Title: ATP8B3 Phospholipid-transporting ATPase in Sus scrofa

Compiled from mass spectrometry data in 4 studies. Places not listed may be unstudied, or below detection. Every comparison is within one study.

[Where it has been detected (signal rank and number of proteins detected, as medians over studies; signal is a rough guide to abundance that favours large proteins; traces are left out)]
• sperm | no. 600 of 1500 (2 studies, 310 to 880)
• sperm | no. 640 of 1700 (1 study)

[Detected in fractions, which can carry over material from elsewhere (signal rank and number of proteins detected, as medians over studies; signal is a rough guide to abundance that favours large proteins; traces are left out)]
• seminal plasma, extracellular vesicles | no. 360 of 1800 (1 study)